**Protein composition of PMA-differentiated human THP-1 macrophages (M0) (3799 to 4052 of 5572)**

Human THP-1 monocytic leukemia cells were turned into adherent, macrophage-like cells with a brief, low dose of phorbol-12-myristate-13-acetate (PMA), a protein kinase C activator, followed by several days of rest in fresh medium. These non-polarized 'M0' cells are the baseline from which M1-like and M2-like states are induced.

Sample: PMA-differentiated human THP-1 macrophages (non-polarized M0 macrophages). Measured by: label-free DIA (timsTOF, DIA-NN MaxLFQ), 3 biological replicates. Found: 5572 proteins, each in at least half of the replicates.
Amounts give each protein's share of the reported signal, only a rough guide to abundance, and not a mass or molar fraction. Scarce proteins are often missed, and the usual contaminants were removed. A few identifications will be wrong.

| gene | accession | description | share (ppm) |
| --- | --- | --- | --- |
| FNTB | P49356 | Protein farnesyltransferase subunit beta | 19 |
| MRPL34 | Q9BQ48 | Large ribosomal subunit protein bL34m | 19 |
| STEAP3 | Q658P3 | Metalloreductase STEAP3 | 19 |
| SEC24B | O95487 | Protein transport protein Sec24B | 19 |
| ZNF598 | Q86UK7 | E3 ubiquitin-protein ligase ZNF598 | 19 |
| CD99L2 | Q8TCZ2 | CD99 antigen-like protein 2 | 19 |
| AARSD1 | Q9BTE6 | Alanyl-tRNA editing protein Aarsd1 | 19 |
| RCL1 | Q9Y2P8 | RNA 3'-terminal phosphate cyclase-like protein | 19 |
| THG1L | Q9NWX6 | Probable tRNA(His) guanylyltransferase | 19 |
| SMG8 | Q8ND04 | Nonsense-mediated mRNA decay factor SMG8 | 19 |
| TRIM33 | Q9UPN9 | E3 ubiquitin-protein ligase TRIM33 | 19 |
| CARD9 | Q9H257 | Caspase recruitment domain-containing protein 9 | 19 |
| EFL1 | Q7Z2Z2 | Elongation factor-like GTPase 1 | 19 |
| FBXL20 | Q96IG2 | F-box/LRR-repeat protein 20 | 19 |
| TMEM106A | Q96A25 | Transmembrane protein 106A | 19 |
| SRGN | P10124 | Serglycin | 19 |
| VPS51 | Q9UID3 | Vacuolar protein sorting-associated protein 51 homolog | 19 |
| LYSMD2 | Q8IV50 | LysM and putative peptidoglycan-binding domain-containing protein 2 | 19 |
| MTOR | P42345 | Serine/threonine-protein kinase mTOR | 19 |
| UBXN6 | Q9BZV1 | UBX domain-containing protein 6 | 19 |
| TTC4 | O95801 | Tetratricopeptide repeat protein 4 | 19 |
| INTS4 | Q96HW7 | Integrator complex subunit 4 | 19 |
| PECR | Q9BY49 | Peroxisomal trans-2-enoyl-CoA reductase | 19 |
| OMA1 | Q96E52 | Metalloendopeptidase OMA1, mitochondrial | 19 |
| GLUD2 | P49448 | Glutamate dehydrogenase 2, mitochondrial | 19 |
| MEAK7 | Q6P9B6 | MTOR-associated protein MEAK7 | 19 |
| SLC30A6 | Q6NXT4 | Zinc transporter 6 | 19 |
| GAN | Q9H2C0 | Gigaxonin | 19 |
| CMC2 | Q9NRP2 | COX assembly mitochondrial protein 2 homolog | 19 |
| RFC3 | P40938 | Replication factor C subunit 3 | 19 |
| RPUSD2 | Q8IZ73 | Pseudouridylate synthase RPUSD2 | 19 |
| PXMP2 | Q9NR77 | Peroxisomal membrane protein 2 | 19 |
| RRM1 | P23921 | Ribonucleoside-diphosphate reductase large subunit | 19 |
| DCTN5 | Q9BTE1 | Dynactin subunit 5 | 19 |
| TRMT6 | Q9UJA5 | tRNA (adenine(58)-N(1))-methyltransferase non-catalytic subunit TRM6 | 19 |
| MSH2 | P43246 | DNA mismatch repair protein Msh2 | 19 |
| DDX10 | Q13206 | Probable ATP-dependent RNA helicase DDX10 | 19 |
| POLR2M | P0CAP2 | DNA-directed RNA polymerase II subunit GRINL1A | 19 |
| RALGAPB | Q86X10 | Ral GTPase-activating protein subunit beta | 19 |
| ARHGAP27 | Q6ZUM4 | Rho GTPase-activating protein 27 | 19 |
| MRPL35 | Q9NZE8 | Large ribosomal subunit protein bL35m | 19 |
| RPTOR | Q8N122 | Regulatory-associated protein of mTOR | 19 |
| TAX1BP1 | Q86VP1 | Tax1-binding protein 1 | 19 |
| AP5Z1 | O43299 | AP-5 complex subunit zeta-1 | 19 |
| NOC4L | Q9BVI4 | Nucleolar complex protein 4 homolog | 19 |
| C8orf33 | Q9H7E9 | UPF0488 protein C8orf33 | 19 |
| NMRAL1 | Q9HBL8 | NmrA-like family domain-containing protein 1 | 19 |
| SEPHS2 | Q99611 | Selenide, water dikinase 2 | 19 |
| POM121C | A8CG34 | Nuclear envelope pore membrane protein POM 121C | 19 |
| MKI67 | P46013 | Proliferation marker protein Ki-67 | 19 |
| PPP6R3 | Q5H9R7 | Serine/threonine-protein phosphatase 6 regulatory subunit 3 | 19 |
| CORO2A | Q92828 | Coronin-2A | 19 |
| LSG1 | Q9H089 | Large subunit GTPase 1 homolog | 18 |
| BRAT1 | Q6PJG6 | Integrator complex assembly factor BRAT1 | 18 |
| ARSA | P15289 | Arylsulfatase A | 18 |
| RGS19 | P49795 | Regulator of G-protein signaling 19 | 18 |
| PHAX | Q9H814 | Phosphorylated adapter RNA export protein | 18 |
| LETMD1 | Q6P1Q0 | LETM1 domain-containing protein 1 | 18 |
| NAGPA | Q9UK23 | N-acetylglucosamine-1-phosphodiester alpha-N-acetylglucosaminidase | 18 |
| GOLM1 | Q8NBJ4 | Golgi membrane protein 1 | 18 |
| PPIP5K2 | O43314 | Inositol hexakisphosphate and diphosphoinositol-pentakisphosphate kinase 2 | 18 |
| MYL6B | P14649 | Myosin light chain 6B | 18 |
| DCAF5 | Q96JK2 | DDB1- and CUL4-associated factor 5 | 18 |
| RAB11FIP1 | Q6WKZ4 | Rab11 family-interacting protein 1 | 18 |
| RNASEL | Q05823 | 2-5A-dependent ribonuclease | 18 |
| LRCH3 | Q96II8 | DISP complex protein LRCH3 | 18 |
| COL1A1 | P02452 | Collagen alpha-1(I) chain | 18 |
| CD163 | Q86VB7 | Scavenger receptor cysteine-rich type 1 protein M130 | 18 |
| RABL2A/RABL2B | Q9UBK7 | Rab-like protein 2A | 18 |
| DGAT1 | O75907 | Diacylglycerol O-acyltransferase 1 | 18 |
| CCDC86 | Q9H6F5 | Coiled-coil domain-containing protein 86 | 18 |
| CNIH3 | Q8TBE1 | Protein cornichon homolog 3 | 18 |
| BNIP2 | Q12982 | BCL2/adenovirus E1B 19 kDa protein-interacting protein 2 | 18 |
| DCUN1D1 | Q96GG9 | DCN1-like protein 1 | 18 |
| USP24 | Q9UPU5 | Ubiquitin carboxyl-terminal hydrolase 24 | 18 |
| TRIP11 | Q15643 | Thyroid receptor-interacting protein 11 | 18 |
| CNK3/IPCEF1/IPCEF1 | G9CGD6 | CNK3/IPCEF1 fusion protein | 18 |
| SMARCD1 | Q96GM5 | SWI/SNF-related matrix-associated actin-dependent regulator of chromatin subfamily D member 1 | 18 |
| INPP1 | P49441 | Inositol polyphosphate 1-phosphatase | 18 |
| PYCR2 | Q96C36 | Pyrroline-5-carboxylate reductase 2 | 18 |
| GLIPR1 | P48060 | Glioma pathogenesis-related protein 1 | 18 |
| PPCDC | Q96CD2 | Phosphopantothenoylcysteine decarboxylase | 18 |
| ZC3H11A | O75152 | Zinc finger CCCH domain-containing protein 11A | 18 |
| ELP2 | Q6IA86 | Elongator complex protein 2 | 18 |
| CLASP2 | O75122 | CLIP-associating protein 2 | 18 |
| CTDP1 | Q9Y5B0 | RNA polymerase II subunit A C-terminal domain phosphatase | 18 |
| SNX18 | Q96RF0 | Sorting nexin-18 | 18 |
| OSBPL11 | Q9BXB4 | Oxysterol-binding protein-related protein 11 | 18 |
| DIAPH2 | O60879 | Protein diaphanous homolog 2 | 18 |
| GTF2H2/GTF2H2C | Q13888 | General transcription factor IIH subunit 2 | 18 |
| ADA | P00813 | Adenosine deaminase | 18 |
| PLXND1 | Q9Y4D7 | Plexin-D1 | 18 |
| DNAAF10 | Q96MX6 | Dynein axonemal assembly factor 10 | 18 |
| COMMD3 | Q9UBI1 | COMM domain-containing protein 3 | 18 |
| RMDN2 | Q96LZ7 | Regulator of microtubule dynamics protein 2 | 18 |
| TJAP1 | Q5JTD0 | Tight junction-associated protein 1 | 18 |
| MORF4L2 | Q15014 | Mortality factor 4-like protein 2 | 18 |
| KBTBD11 | O94819 | Kelch repeat and BTB domain-containing protein 11 | 18 |
| BID | P55957 | BH3-interacting domain death agonist | 18 |
| MMS19 | Q96T76 | MMS19 nucleotide excision repair protein homolog | 18 |
| BCAP29 | Q9UHQ4 | B-cell receptor-associated protein 29 | 18 |
| PXK | Q7Z7A4 | PX domain-containing protein kinase-like protein | 18 |
| P4HA2 | O15460 | Prolyl 4-hydroxylase subunit alpha-2 | 18 |
| ZCCHC3 | Q9NUD5 | Zinc finger CCHC domain-containing protein 3 | 18 |
| SELENOS | Q9BQE4 | Selenoprotein S | 18 |
| PCID2 | Q5JVF3 | PCI domain-containing protein 2 | 18 |
| TFEB | P19484 | Transcription factor EB | 18 |
| VPS52 | Q8N1B4 | Vacuolar protein sorting-associated protein 52 homolog | 18 |
| ZNG1B | Q8IUF1 | Zinc-regulated GTPase metalloprotein activator 1B | 18 |
| ZC3H13 | Q5T200 | Zinc finger CCCH domain-containing protein 13 | 18 |
| FRG1 | Q14331 | Protein FRG1 | 18 |
| GNL3L | Q9NVN8 | Guanine nucleotide-binding protein-like 3-like protein | 18 |
| NOL10 | Q9BSC4 | Nucleolar protein 10 | 18 |
| AMFR | Q9UKV5 | E3 ubiquitin-protein ligase AMFR | 18 |
| CETN2 | P41208 | Centrin-2 | 18 |
| AGT | P01019 | Angiotensinogen | 18 |
| CWC15 | Q9P013 | Spliceosome-associated protein CWC15 homolog | 18 |
| MORC3 | Q14149 | MORC family CW-type zinc finger protein 3 | 18 |
| SCRIB | Q14160 | Protein scribble homolog | 18 |
| SPTLC2 | O15270 | Serine palmitoyltransferase 2 | 18 |
| TSC22D1 | Q15714 | TSC22 domain family protein 1 | 18 |
| SNX11 | Q9Y5W9 | Sorting nexin-11 | 18 |
| PEX5 | P50542 | Peroxisomal targeting signal 1 receptor | 18 |
| SLC25A46 | Q96AG3 | Mitochondrial outer membrane protein SLC25A46 | 18 |
| RBM6 | P78332 | RNA-binding protein 6 | 18 |
| EGLN1 | Q9GZT9 | Egl nine homolog 1 | 18 |
| B3GLCT | Q6Y288 | Beta-1,3-glucosyltransferase | 18 |
| BLTP3A | Q6BDS2 | Bridge-like lipid transfer protein family member 3A | 18 |
| ARMCX3 | Q9UH62 | Armadillo repeat-containing X-linked protein 3 | 18 |
| EPN1 | Q9Y6I3 | Epsin-1 | 18 |
| TIMP2 | P16035 | Metalloproteinase inhibitor 2 | 18 |
| IL17RA | Q96F46 | Interleukin-17 receptor A | 18 |
| STAG1 | Q8WVM7 | Cohesin subunit SA-1 | 18 |
| NELFA | Q9H3P2 | Negative elongation factor A | 18 |
| OXSM | Q9NWU1 | 3-oxoacyl-[acyl-carrier-protein] synthase, mitochondrial | 18 |
| TMEM87A | Q8NBN3 | Transmembrane protein 87A | 18 |
| IREB2 | P48200 | Iron-responsive element-binding protein 2 | 18 |
| CDK4 | P11802 | Cyclin-dependent kinase 4 | 18 |
| SHOC2 | Q9UQ13 | Leucine-rich repeat protein SHOC-2 | 18 |
| KDM3B | Q7LBC6 | Lysine-specific demethylase 3B | 18 |
| RNASEH2A | O75792 | Ribonuclease H2 subunit A | 18 |
| GNL2 | Q13823 | Nucleolar GTP-binding protein 2 | 18 |
| SRGAP2 | O75044 | SLIT-ROBO Rho GTPase-activating protein 2 | 18 |
| JPT1 | Q9UK76 | Jupiter microtubule associated homolog 1 | 18 |
| RLF | Q13129 | Zinc finger protein Rlf | 18 |
| RRP15 | Q9Y3B9 | RRP15-like protein | 18 |
| WBP4 | O75554 | WW domain-binding protein 4 | 18 |
| EFR3A | Q14156 | Protein EFR3 homolog A | 18 |
| DDX28 | Q9NUL7 | Probable ATP-dependent RNA helicase DDX28 | 18 |
| VAMP3 | Q15836 | Vesicle-associated membrane protein 3 | 18 |
| SMN1 | Q16637 | Survival motor neuron protein | 18 |
| FBXO4 | Q9UKT5 | F-box only protein 4 | 18 |
| EHBP1L1 | Q8N3D4 | EH domain-binding protein 1-like protein 1 | 18 |
| PITPNA | Q00169 | Phosphatidylinositol transfer protein alpha isoform | 18 |
| EXOC6 | Q8TAG9 | Exocyst complex component 6 | 18 |
| ARRDC1 | Q8N5I2 | Arrestin domain-containing protein 1 | 18 |
| SCRN3 | Q0VDG4 | Secernin-3 | 18 |
| CD2AP | Q9Y5K6 | CD2-associated protein | 18 |
| MED18 | Q9BUE0 | Mediator of RNA polymerase II transcription subunit 18 | 18 |
| SIRT6 | Q8N6T7 | NAD-dependent protein deacylase sirtuin-6 | 18 |
| ALG9 | Q9H6U8 | Alpha-1,2-mannosyltransferase ALG9 | 18 |
| NDUFAF5 | Q5TEU4 | Arginine-hydroxylase NDUFAF5, mitochondrial | 18 |
| GFER | P55789 | FAD-linked sulfhydryl oxidase ALR | 18 |
| TIMP3 | P35625 | Metalloproteinase inhibitor 3 | 17 |
| FAP | Q12884 | Prolyl endopeptidase FAP | 17 |
| SFT2D2 | O95562 | Vesicle transport protein SFT2B | 17 |
| STK11IP | Q8N1F8 | Serine/threonine-protein kinase 11-interacting protein | 17 |
| IFT27 | Q9BW83 | Intraflagellar transport protein 27 homolog | 17 |
| USF1 | P22415 | Upstream stimulatory factor 1 | 17 |
| MSH3 | P20585 | DNA mismatch repair protein Msh3 | 17 |
| RPF1 | Q9H9Y2 | Ribosome production factor 1 | 17 |
| PSMF1 | Q92530 | Proteasome inhibitor PI31 subunit | 17 |
| WDR81 | Q562E7 | WD repeat-containing protein 81 | 17 |
| SHTN1 | A0MZ66 | Shootin-1 | 17 |
| SLC9A1 | P19634 | Sodium/hydrogen exchanger 1 | 17 |
| TRIP4 | Q15650 | Activating signal cointegrator 1 | 17 |
| RBM33 | Q96EV2 | RNA-binding protein 33 | 17 |
| VPS50 | Q96JG6 | Syndetin | 17 |
| RAB20 | Q9NX57 | Ras-related protein Rab-20 | 17 |
| IKBKG | Q9Y6K9 | NF-kappa-B essential modulator | 17 |
| WDR75 | Q8IWA0 | WD repeat-containing protein 75 | 17 |
| GLT8D1 | Q68CQ7 | Glycosyltransferase 8 domain-containing protein 1 | 17 |
| WDR7 | Q9Y4E6 | WD repeat-containing protein 7 | 17 |
| ZEB2 | O60315 | Zinc finger E-box-binding homeobox 2 | 17 |
| KEAP1 | Q14145 | Kelch-like ECH-associated protein 1 | 17 |
| INTS14 | Q96SY0 | Integrator complex subunit 14 | 17 |
| EDEM1 | Q92611 | ER degradation-enhancing alpha-mannosidase-like protein 1 | 17 |
| CDKN2C | P42773 | Cyclin-dependent kinase 4 inhibitor C | 17 |
| SELENOF | O60613 | Selenoprotein F | 17 |
| RAB2B | Q8WUD1 | Ras-related protein Rab-2B | 17 |
| INPP4A | Q96PE3 | Inositol polyphosphate-4-phosphatase type I A | 17 |
| ALG13 | Q9NP73 | UDP-N-acetylglucosamine transferase subunit ALG13 | 17 |
| GSTZ1 | O43708 | Maleylacetoacetate isomerase | 17 |
| AATF | Q9NY61 | Protein AATF | 17 |
| NAA16 | Q6N069 | N-alpha-acetyltransferase 16, NatA auxiliary subunit | 17 |
| RUNX3 | Q13761 | Runt-related transcription factor 3 | 17 |
| CD74 | P04233 | HLA class II histocompatibility antigen gamma chain | 17 |
| IKZF1 | Q13422 | DNA-binding protein Ikaros | 17 |
| MED20 | Q9H944 | Mediator of RNA polymerase II transcription subunit 20 | 17 |
| TOE1 | Q96GM8 | Target of EGR1 protein 1 | 17 |
| EHMT1 | Q9H9B1 | Histone-lysine N-methyltransferase EHMT1 | 17 |
| RPP14 | O95059 | Ribonuclease P protein subunit p14 | 17 |
| PIP4P2 | Q8N4L2 | Type 2 phosphatidylinositol 4,5-bisphosphate 4-phosphatase | 17 |
| PTPMT1 | Q8WUK0 | Phosphatidylglycerophosphatase and protein-tyrosine phosphatase 1 | 17 |
| DMAC1 | Q96GE9 | Distal membrane-arm assembly complex protein 1 | 17 |
| COQ7 | Q99807 | NADPH-dependent 3-demethoxyubiquinone 3-hydroxylase, mitochondrial | 17 |
| RFX1 | P22670 | MHC class II regulatory factor RFX1 | 17 |
| CNOT11 | Q9UKZ1 | CCR4-NOT transcription complex subunit 11 | 17 |
| STAT5B | P51692 | Signal transducer and activator of transcription 5B | 17 |
| EXOC1 | Q9NV70 | Exocyst complex component 1 | 17 |
| POLR1G | O15446 | DNA-directed RNA polymerase I subunit RPA34 | 17 |
| ZGPAT | Q8N5A5 | Zinc finger CCCH-type with G patch domain-containing protein | 17 |
| PARS2 | Q7L3T8 | Probable proline--tRNA ligase, mitochondrial | 17 |
| MAP7D1 | Q3KQU3 | MAP7 domain-containing protein 1 | 17 |
| GPAT3 | Q53EU6 | Glycerol-3-phosphate acyltransferase 3 | 17 |
| BMP2K | Q9NSY1 | BMP-2-inducible protein kinase | 17 |
| DNAJC2 | Q99543 | DnaJ homolog subfamily C member 2 | 17 |
| RTF2 | Q9BY42 | Replication termination factor 2 | 17 |
| CTCF | P49711 | Transcriptional repressor CTCF | 17 |
| TMEM263 | Q8WUH6 | Transmembrane protein 263 | 17 |
| GABARAPL2 | P60520 | Gamma-aminobutyric acid receptor-associated protein-like 2 | 17 |
| MAN1A2 | O60476 | Mannosyl-oligosaccharide 1,2-alpha-mannosidase IB | 17 |
| MAN2A1 | Q16706 | Alpha-mannosidase 2 | 17 |
| TARBP1 | Q13395 | tRNA (guanosine(18)-2'-O)-methyltransferase TARBP1 | 17 |
| ZMYM3 | Q14202 | Zinc finger MYM-type protein 3 | 17 |
| ERCC2 | P18074 | General transcription and DNA repair factor IIH helicase subunit XPD | 17 |
| ARHGAP25 | P42331 | Rho GTPase-activating protein 25 | 17 |
| ADAP1 | O75689 | Arf-GAP with dual PH domain-containing protein 1 | 17 |
| NLRP2 | Q9NX02 | NACHT, LRR and PYD domains-containing protein 2 | 17 |
| FAM120B | Q96EK7 | Constitutive coactivator of peroxisome proliferator-activated receptor gamma | 17 |
| MGRN1 | O60291 | E3 ubiquitin-protein ligase MGRN1 | 17 |
| LACC1 | Q8IV20 | Purine nucleoside phosphorylase LACC1 | 17 |
| NELFCD | Q8IXH7 | Negative elongation factor C/D | 17 |
| NCOR1 | O75376 | Nuclear receptor corepressor 1 | 17 |
| RPF2 | Q9H7B2 | Ribosome production factor 2 homolog | 17 |
| BTN2A1 | Q7KYR7 | Butyrophilin subfamily 2 member A1 | 17 |
| LUC7L | Q9NQ29 | Putative RNA-binding protein Luc7-like 1 | 17 |
| RRP8 | O43159 | Ribosomal RNA-processing protein 8 | 17 |
| HSPA13 | P48723 | Heat shock 70 kDa protein 13 | 17 |
| MKRN2 | Q9H000 | E3 ubiquitin-protein ligase makorin-2 | 17 |
| MTHFR | P42898 | Methylenetetrahydrofolate reductase (NADPH) | 17 |
| CCDC25 | Q86WR0 | Coiled-coil domain-containing protein 25 | 17 |
| NFU1 | Q9UMS0 | NFU1 iron-sulfur cluster scaffold homolog, mitochondrial | 17 |
| EXOC5 | O00471 | Exocyst complex component 5 | 17 |
| TSR1 | Q2NL82 | Pre-rRNA-processing protein TSR1 homolog | 17 |
| SLC38A10 | Q9HBR0 | Solute carrier family 38 member 10 | 17 |
| PTGR2 | Q8N8N7 | Prostaglandin reductase 2 | 17 |
| PCIF1 | Q9H4Z3 | mRNA (2'-O-methyladenosine-N(6)-)-methyltransferase | 17 |
| YTHDC1 | Q96MU7 | YTH domain-containing protein 1 | 17 |
| PNISR | Q8TF01 | Arginine/serine-rich protein PNISR | 17 |
| THBS4 | P35443 | Thrombospondin-4 | 17 |
| ELP1 | O95163 | Elongator complex protein 1 | 17 |
| GSPT2 | Q8IYD1 | Eukaryotic peptide chain release factor GTP-binding subunit ERF3B | 17 |
| RBMX2 | Q9Y388 | RNA-binding motif protein, X-linked 2 | 17 |